# A0A0K8RNV1 – Putative til domain protein, Ixodes ricinus

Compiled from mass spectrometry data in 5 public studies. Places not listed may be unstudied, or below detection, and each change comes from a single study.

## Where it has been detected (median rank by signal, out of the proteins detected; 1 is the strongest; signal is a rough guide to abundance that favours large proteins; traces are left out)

• eggs — no. 24 of 210 (1 study)
• midgut — no. 94 of 800 (3 studies, 33 to 550)
• hemocytes — no. 71 of 220 (1 study)

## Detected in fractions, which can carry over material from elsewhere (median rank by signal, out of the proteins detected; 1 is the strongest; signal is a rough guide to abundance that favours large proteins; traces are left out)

• saliva (Ixodes ricinus with Mus musculus) — no. 1 of 77 (1 study)
• hemolymph plasma, blood plasma — no. 13 of 310 (1 study)

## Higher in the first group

• 4 days after detachment vs unfed [midgut of adult female Ixodes ricinus ticks]: 4.2× (n=3)
• 6 days after detachment vs unfed [midgut of adult female Ixodes ricinus ticks]: 2.7× (n=3)

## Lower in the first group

• 3 days of feeding vs unfed [midgut of adult female Ixodes ricinus ticks]: quantified only in Unfed (n=3)